**CRABP1 (Cellular retinoic acid-binding protein 1) in Bos taurus**

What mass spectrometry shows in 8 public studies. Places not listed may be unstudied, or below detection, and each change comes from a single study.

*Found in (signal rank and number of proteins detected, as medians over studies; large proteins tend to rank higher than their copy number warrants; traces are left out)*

vitreous humor — #51 of 1200 (1 study)
submandibular gland — #1200 of 3100 (1 study)
arcuate nucleus — #1400 of 4300 (1 study)
anterior pituitary — #2100 of 3800 (1 study)
testis — #2500 of 4400 (1 study)
kidney — #3600 of 5200 (1 study)

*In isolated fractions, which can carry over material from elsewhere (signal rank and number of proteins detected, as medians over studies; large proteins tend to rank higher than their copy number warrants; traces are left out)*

vitreous humor, extracellular vesicles — #13 of 970 (1 study)
rod outer segments, membranes — #440 of 2900 (1 study)

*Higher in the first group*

small extracellular vesicles isolated by ultracentrifugation from foetal bovine serum; heat inactivation after EV depletion vs no heat inactivation: 3.5× (n=3)
small extracellular vesicles isolated by ultracentrifugation from foetal bovine serum; heat inactivation after EV depletion vs heat inactivation before EV depletion: 1.8× (n=3)